ninaD (FI02050p) in Drosophila melanogaster

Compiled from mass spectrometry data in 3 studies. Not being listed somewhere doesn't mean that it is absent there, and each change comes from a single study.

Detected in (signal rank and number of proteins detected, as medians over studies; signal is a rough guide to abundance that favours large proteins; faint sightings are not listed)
- midgut: rank 270 of 2400 (1 study)

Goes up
- heterozygous atg2 mutation vs mtDNA mutator alone, in whole third instar Drosophila melanogaster larvae: 2.6x (n=4)
- heterozygous dilp1 mutation vs mtDNA mutator alone, in whole third instar Drosophila melanogaster larvae: 3.3x (n=4)
- heterozygous tim14 mutation vs mtDNA mutator alone, in whole third instar Drosophila melanogaster larvae: 2.8x (n=4)

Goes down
- P. entomophila infection (6 h) vs uninfected, in dissected guts of adult male Drosophila melanogaster: 2.1x (n=5)
- P. entomophila infection (16 h) vs uninfected, in dissected guts of adult male Drosophila melanogaster: 3.3x (n=5)
- P. entomophila infection (16 h) vs uninfected, in dissected guts of adult female Drosophila melanogaster: 4x (n=5)
- 0 h RPF vs -4 h RPF, in midguts of w1118 Drosophila melanogaster animals: 2.3x (n=4)